Title: O-Succinylhomoserine

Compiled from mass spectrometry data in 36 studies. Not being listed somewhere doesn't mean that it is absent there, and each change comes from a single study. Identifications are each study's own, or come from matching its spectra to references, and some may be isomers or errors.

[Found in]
- liver (Mus musculus)  3 studies
- blood plasma (Homo sapiens)  2 studies
- feces (Homo sapiens)  2 studies
- feces (Mus musculus)  2 studies
- blood serum (Mus musculus)  2 studies
- cultured cells (Escherichia coli)  1 study
- pancreas (Homo sapiens)  1 study
- pancreatic cyst fluid (Homo sapiens)  1 study
- urine (Homo sapiens)  1 study
- HOG cells (Homo sapiens)  1 study
- blood (Homo sapiens)  1 study
- blood serum (Homo sapiens)  1 study
- IMR-90 cells (Homo sapiens)  1 study
- HEK293T cells (Homo sapiens)  1 study
- clear cell renal cell carcinoma (Homo sapiens)  1 study
- kidney (Homo sapiens)  1 study
- lymphoblastoid cell lines (Homo sapiens)  1 study
- gut (Mus musculus)  1 study
- feces (Mus musculus with Bacteroides acidifaciens)  1 study
- feces (Mus musculus with Clostridia)  1 study
- feces (Mus musculus with Escherichia coli)  1 study
- glioblastoma neurospheres (Mus musculus)  1 study
- placenta (Mus musculus)  1 study
- cecal contents (Mus musculus with Citrobacter portucalensis)  1 study
- feces (Mus musculus with Citrobacter portucalensis)  1 study
- urine (Mus musculus with Citrobacter portucalensis)  1 study
- cecum (Mus musculus)  1 study
- cecum (Mus musculus with microbial community)  1 study
- intestinal epithelial cells (Mus musculus)  1 study
- hypothalamus neurons (Mus musculus)  1 study
- kidney (Mus musculus)  1 study
- extraocular muscle (Mus musculus)  1 study
- quadriceps muscle (Mus musculus)  1 study
- brain (Rattus norvegicus)  1 study
- amniotic fluid (Rattus norvegicus)  1 study
- liver (Rattus norvegicus)  1 study
- urine (Rattus norvegicus)  1 study
- cultured cells (Toxoplasma gondii)  1 study

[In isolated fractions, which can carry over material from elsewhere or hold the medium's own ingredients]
- CAR-T cells, culture medium (Homo sapiens)  1 study

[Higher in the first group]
- Dars2 knockout vs control, both Dars2 fl/fl mice given tamoxifen [intestinal epithelial cells from the proximal small intestine of adult Dars2 fl/fl mice]: 4.8x (n=8)
- prenatal rapamycin vs vehicle in Tsc1 knockout [kidneys of newborn (P0) mice]: 1.8x (n=5)

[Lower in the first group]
- cachectic vs non-cachectic C26 tumor, both on isocaloric feeding [serum of adult male CD2F1 mice bearing C26 colon carcinoma tumors]: 2.8x (n=10)
- ad libitum vs isocaloric feeding, both non-cachectic C26 [serum of adult male CD2F1 mice bearing C26 colon carcinoma tumors]: 4.1x (n=10)
- 14SM colonization vs germ-free, both on fiber-rich diet [cecal contents of BALB/c mice colonized with a 14-member synthetic human gut microbiota vs cecal contents of germ-free BALB/c mice]: 1.8x (n=4)
- nephron progenitor Tsc1 knockout vs wild type, both vehicle [kidneys of newborn (P0) mice]: 2.4x (n=7)
- high-fat diet with 1.5% BHA vs high-fat diet alone [liver of adult male and female C57BL/6J mice]: 1.6x (n=14)